== Uncharacterized oxidoreductase C736.13 (SPCC736.13), Schizosaccharomyces pombe [O74959] ==

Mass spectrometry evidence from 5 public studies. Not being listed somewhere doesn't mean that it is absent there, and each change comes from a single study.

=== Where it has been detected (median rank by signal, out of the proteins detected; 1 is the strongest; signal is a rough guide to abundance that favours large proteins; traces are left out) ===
- cultured cells: no. 690 of 2400 (3 studies, 600 to 1200)

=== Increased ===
- thiamine (4 h, slp1 repression) vs 0 h — fission yeast p41-nmt1:slp1 cells grown in EMM — 1.8× (n=4)
- thiamine (5 h, slp1 repression) vs 0 h — fission yeast p41-nmt1:slp1 cells grown in EMM — 1.9× (n=4)
- thiamine (6 h, slp1 repression) vs 0 h — fission yeast p41-nmt1:slp1 cells grown in EMM — 2.3× (n=4)
- phosphate-free medium for 4 h vs before starvation — Schizosaccharomyces pombe whole-cell lysates — 1.8×
- phosphate-free medium for 8 h vs before starvation — Schizosaccharomyces pombe whole-cell lysates — 3.4×
- phosphate-free medium for 12 h vs before starvation — Schizosaccharomyces pombe whole-cell lysates — 4.3×
- phosphate-free medium for 24 h vs before starvation — Schizosaccharomyces pombe whole-cell lysates — 8.1×
- phosphate starvation for 12 h vs phosphate-replete medium — culture medium of Schizosaccharomyces pombe cells grown in defined synthetic medium for 12 h — 2.3× (n=3)